Gossypium hirsutum LOC107900511 (Aspartate aminotransferase)

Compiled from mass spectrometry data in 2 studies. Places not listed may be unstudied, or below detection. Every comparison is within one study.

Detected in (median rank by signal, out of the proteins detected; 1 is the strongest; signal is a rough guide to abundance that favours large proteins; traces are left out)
  mature pollen; rank 770 of 4400 (1 study)
  pollen; rank 350 of 810 (1 study)
  pollen, tetrad stage; rank 1000 of 4400 (1 study)
  pollen, binucleate microspore stage; rank 1000 of 4500 (1 study)
  pollen, uninucleate microspore stage; rank 1500 of 4400 (1 study)
  anther; rank 1300 of 3100 (1 study)